## Uncharacterized protein (TMEM43) in Gallus gallus

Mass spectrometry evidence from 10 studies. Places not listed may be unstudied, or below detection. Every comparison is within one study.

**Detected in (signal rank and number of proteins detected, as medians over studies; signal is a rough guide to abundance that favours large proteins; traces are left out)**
- midbrain  rank 410 of 5800 (1 study)
- embryonic fibroblasts  rank 440 of 2300 (1 study)
- chondrogenic micromass culture  rank 1100 of 5900 (1 study)
- bursa of Fabricius (Gallus gallus with Reticuloendotheliosis virus)  rank 2100 of 5600 (1 study)
- liver  rank 2100 of 5300 (1 study)
- DT40 cells  rank 2300 of 5100 (2 studies, 2100 to 2500)
- brain  rank 4000 of 6300 (1 study)

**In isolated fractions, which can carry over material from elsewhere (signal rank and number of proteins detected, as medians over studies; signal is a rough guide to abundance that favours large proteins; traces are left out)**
- pectoralis major muscle, sarcoplasmic reticulum  rank 310 of 1700 (1 study)

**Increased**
- day 15 vs day 1 of chondrogenic culture [chondrogenic micromass cultures from chicken embryonic limb bud chondroprogenitor cells]: 3.4-fold (n=3)
- day 6 vs day 1 of chondrogenic culture [chondrogenic micromass cultures from chicken embryonic limb bud chondroprogenitor cells]: 2-fold (n=3)

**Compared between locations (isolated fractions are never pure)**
- migrasomes (collagen) vs cell body [Gallus gallus embryo cells]: 4.3-fold higher (n=3)
- migrasomes (trypsin) vs cell body [Gallus gallus embryo cells]: 3.1-fold higher (n=2)